## uqcrc2b (Cytochrome b-c1 complex subunit 2, mitochondrial) in Danio rerio [Q6IQ59]

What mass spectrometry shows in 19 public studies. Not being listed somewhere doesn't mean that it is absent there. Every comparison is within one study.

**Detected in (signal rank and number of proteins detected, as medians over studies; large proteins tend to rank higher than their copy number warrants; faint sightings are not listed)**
• ventricle — rank 56 of 5000 (1 study)
• atrium — rank 60 of 5300 (1 study)
• heart — rank 47 of 1200 (1 study)
• heart ventricle — rank 51 of 440 (1 study)
• sperm — rank 220 of 4700 (1 study)
• heart atrium — rank 120 of 830 (1 study)
• eye — rank 250 of 2700 (1 study)
• liver — rank 280 of 3000 (2 studies, 180 to 390)
• PAC2 cells — rank 490 of 6400 (1 study)
• larval trunk — rank 500 of 5700 (1 study)
• testis — rank 230 of 1100 (1 study)
• embryo — rank 320 of 1500 (3 studies, 120 to 800)
• endothelial cells — rank 440 of 2000 (1 study)
• tectum and habenula — rank 290 of 720 (1 study)
• larva — rank 390 of 1300 (1 study)
• telencephalon — rank 390 of 700 (1 study)
• gastrointestinal tract — rank 900 of 1700 (1 study)

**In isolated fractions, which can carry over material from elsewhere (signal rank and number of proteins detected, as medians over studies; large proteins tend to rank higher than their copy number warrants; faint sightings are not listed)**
• skeletal muscle, mitochondria — rank 48 of 1100 (1 study)
• retina photoreceptors, outer segments — rank 100 of 1000 (1 study)
• heart ventricle, half-decellularized extracellular matrix — rank 71 of 370 (1 study)
• heart ventricle, decellularized extracellular matrix — rank 91 of 360 (1 study)
• brain, myelin — rank 140 of 480 (1 study)

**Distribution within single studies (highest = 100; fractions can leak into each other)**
• fractions of heart ventricle: whole 100, half-decellularized extracellular matrix 66, decellularized extracellular matrix 50